# Uncharacterized protein (Dysf) in Cavia porcellus

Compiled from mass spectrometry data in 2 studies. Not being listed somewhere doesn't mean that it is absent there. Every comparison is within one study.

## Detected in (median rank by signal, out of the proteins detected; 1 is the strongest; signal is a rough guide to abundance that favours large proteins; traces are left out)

* choroid — rank 380 of 6700 (1 study)
* sclera — rank 3000 of 6100 (1 study)

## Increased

* left ventricle free wall of guinea pig hearts; aortic constriction plus isoproterenol heart failure vs sham control: 2.2x (n=4)

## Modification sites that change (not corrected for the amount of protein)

* S167 phosphorylation (XP_013007036.1): left ventricle free wall of guinea pig hearts; aortic constriction plus isoproterenol heart failure vs sham control: 1.6x higher (n=4)
* S225 phosphorylation (XP_013007036.1): left ventricle free wall of guinea pig hearts; aortic constriction plus isoproterenol heart failure vs sham control: 1.4x higher (n=4)